Arabidopsis thaliana Uncharacterized protein At1g43690 (At1g43690)

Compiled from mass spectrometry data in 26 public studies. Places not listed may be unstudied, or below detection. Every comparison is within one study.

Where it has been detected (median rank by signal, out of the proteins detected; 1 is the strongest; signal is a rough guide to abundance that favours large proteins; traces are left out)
• cell suspension culture	#1700 of 4800 (1 study)
• root	#2600 of 7600 (3 studies, 2500 to 3200)
• leaf epidermis	#2100 of 3700 (1 study)
• seedling	#2700 of 5200 (8 studies, middle half 2300 to 3100)
• mature pollen	#2300 of 3700 (1 study)
• leaf	#2400 of 3700 (2 studies, 2000 to 2800)
• seed	#3600 of 7800 (1 study)
• whole plant	#2900 of 4900 (3 studies, 2400 to 7200)
• cultured cells	#3100 of 5100 (2 studies, 2200 to 3900)

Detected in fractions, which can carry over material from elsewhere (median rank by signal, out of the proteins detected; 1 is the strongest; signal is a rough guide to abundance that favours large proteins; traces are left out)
• cell suspension culture, soluble fraction	#1200 of 6000 (1 study)

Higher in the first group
• 8 h high light vs normal light, in deg1 mutant, in leaves of 5-week-old Arabidopsis thaliana Col-0 plants: 1.9× (n=4)

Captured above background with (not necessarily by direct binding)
• K48-linked tetraubiquitin pull-down vs monoubiquitin, in pull-downs from leaves of four-week-old Arabidopsis thaliana plants 24 h after inoculation with Pseudomonas syringae pv. maculicola ES4326: quantified only in K48 chains (n=3)
• M1-linked tetraubiquitin pull-down vs monoubiquitin, in pull-downs from leaves of four-week-old Arabidopsis thaliana plants 24 h after inoculation with Pseudomonas syringae pv. maculicola ES4326: quantified only in M1 chains (n=3)
• nuclear TurboID-YFP-NLS vs wild type, both with 50 µM biotin for 3 h, in streptavidin pull-downs from 5-day-old Arabidopsis thaliana seedlings: quantified only in nuclear TbID 3 h (n=3)
• BIN2-YFP-TurboID vs YFP-YFP-TurboID proximity labeling, in transgenic Arabidopsis thaliana seedlings expressing TurboID fusions, grown 16 days on 14N or 15N medium: 5.2× (n=2)
• GBPL3-TurboID-3HA pull-down vs wild-type control pull-down, in streptavidin pull-downs from biotin-treated 7-day-old Arabidopsis thaliana seedlings: quantified only in GBPL3 bait (n=2)
• PNET1-TurboID pull-down vs wild type, in streptavidin pull-downs of biotinylated proteins from 4-day-old Arabidopsis thaliana seedlings: quantified only in PNET1-TurboID (n=2)